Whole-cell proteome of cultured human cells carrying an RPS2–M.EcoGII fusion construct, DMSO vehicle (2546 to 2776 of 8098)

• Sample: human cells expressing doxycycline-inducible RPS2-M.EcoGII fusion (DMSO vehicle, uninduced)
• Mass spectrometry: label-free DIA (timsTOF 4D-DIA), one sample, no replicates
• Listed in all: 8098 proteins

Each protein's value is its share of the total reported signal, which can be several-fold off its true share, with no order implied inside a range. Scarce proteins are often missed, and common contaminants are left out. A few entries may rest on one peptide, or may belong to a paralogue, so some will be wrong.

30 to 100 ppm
AASS; AATF; ABCB10; ABCF3; ADD3; ADPGK; AFG2B; AIG1; AKAP17A; ALDH3A2; ALG10/ALG10B; ALG5; AMDHD2; ARFIP1; ARID1B; ARMCX3; ARPC5L; ASCC1.
ATG4B; ATP5PD; ATP6V1G1; AUH; BACC1; BAIAP2; BCKDK; BIRC6; BTF3L4; BUD13; CBX5; CDC23; CDC42EP1; CFAP298; CHAF1B; CHMP7; CLASP1; CLASP2.
CRNKL1; CUTC; CYB5B; DCAF7; DCPS; DDB2; DDX10; DHRS3; DLG2/DLG1; DNAJC1; DPH1; DUSP12; DUSP3; DYNC2H1; DYNLRB1; EFL1; EIF2B2; EIF2D.
EIF4E2; ELP6; EMC6; EML5; EYA3; FAHD2A; FAIM; FAM114A2; FAM120B; FDFT1; FIP1L1; FLOT2; FLYWCH1/FLYWCH2; FOCAD; FSAF1; GALNT1/GALNT13; GCFC2; GCLC.
GET4; GFUS; GIT1; GLMN; GNA11; GNAI3; GNE; GOLGB1; GPD2; GPHN; GRSF1; GTF2B; HCCS; HIRIP3; HOXC6/HOXA6/HOXB5/…; HSD17B7; ILVBL; INCENP.
INTS3; IQGAP3; ITM2B; KATNB1; KCTD5; KIF23; KIFC1; KTI12; LAS1L; LCLAT1; LMF2; LRRC57; LSM8; LTN1; MAD1L1; MAGED1; MAPKAPK2; MCAT.
MEMO1; MICALL1; MMAB; MRPL37; MRPL46; MRPS10; MRPS26; MRPS33; MTR; MVB12A; MYEF2; MYO1G/MYO1D; NACC1; NAGK; NAP1L4; NARS2; NCOA5; NDUFB10.
NDUFB2; NEU1; NF1; NFS1; NFYC; NME3; NPC2; NUDCD3; ORC5; OTULIN; OXSR1; P2RX6; PARN; PCM1; PDCL3; PFN2; PGLS; PHIP.
PI4KA; PICALM; PLGRKT; POFUT1; POLR1E; POLR3F; POTEA/POTEB2/POTEM/…; PPM1B; PPP4R2; PPP4R3A/PPP4R3B; PPP6R1; PREB; PRPF38B; PRPSAP2; PSMD8; PTDSS2; PTGES2; QRICH1.
RAB11FIP1; RAB13; RAB1C/RAB1B; RAD1; RBM27; RDH14; RMDN3; RPP38; RPS19BP1; RRP7A; RTN4; SCAMP1; SCPEP1; SCRN1; SEPTIN6; SH3BGRL3; SH3GLB2; SHC1/SHC4.
SHOC2; SLC25A36; SLC27A4; SLC39A10; SMAD4; SMN1; SMPD4; SNAPIN; SPAG7; SRBD1; STARD3NL; STIM1; STX12; STXBP2; SUGP2; TACO1; TEX10; TGS1.
THUMPD1; TIMM23; TMA16; TMEM126A; TMEM237; TMX2; TPT1; TRABD; TRAPPC1; TRIR; TRMT5; TSPYL1; TST; TTC38; UBA5; UGDH; USP48; VAMP8.
VANGL1; VPS26B; VPS28; VPS51; WASHC5; WBP11; WBP2; WDR41; WDR44; WDR70; XRN1; YIPF3; YKT6; ZFYVE16; ZW10.